**SPAC25G10.01 (Uncharacterized RNA-binding protein C25G10.01) in Schizosaccharomyces pombe**

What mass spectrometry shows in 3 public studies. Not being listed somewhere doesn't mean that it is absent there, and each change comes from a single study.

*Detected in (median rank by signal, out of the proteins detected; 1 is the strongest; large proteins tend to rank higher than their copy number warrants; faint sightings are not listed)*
* cultured cells: no. 960 of 3000 (2 studies, 300 to 1600)

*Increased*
* phosphate-free medium for 4 h vs before starvation [Schizosaccharomyces pombe whole-cell lysates]: 1.9x
* phosphate-free medium for 8 h vs before starvation [Schizosaccharomyces pombe whole-cell lysates]: 2.9x
* phosphate-free medium for 12 h vs before starvation [Schizosaccharomyces pombe whole-cell lysates]: 3.5x
* phosphate-free medium for 24 h vs before starvation [Schizosaccharomyces pombe whole-cell lysates]: 4.1x